PE 17:0_20:5

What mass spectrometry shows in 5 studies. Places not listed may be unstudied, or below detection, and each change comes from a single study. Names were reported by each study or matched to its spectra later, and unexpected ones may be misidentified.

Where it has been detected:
- liver (Mus musculus) — 2 studies
- skeletal muscle (Danio rerio) — 1 study
- MCF-7 cells (Homo sapiens) — 1 study
- A549 cells (Homo sapiens) — 1 study
- adrenal gland (Mus musculus) — 1 study
- brown adipose tissue (Mus musculus) — 1 study
- kidney (Mus musculus) — 1 study

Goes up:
- adrenal gland of 8-10 week old male C57BL/6J mice | Fads2 knockout vs wild type | 3.3× (n=3)
- brown adipose tissue of 8-10 week old male C57BL/6J mice | Fads2 knockout vs wild type | 2.1× (n=3)
- kidney of 8-10 week old male C57BL/6J mice | Fads2 knockout vs wild type | 3.5× (n=3)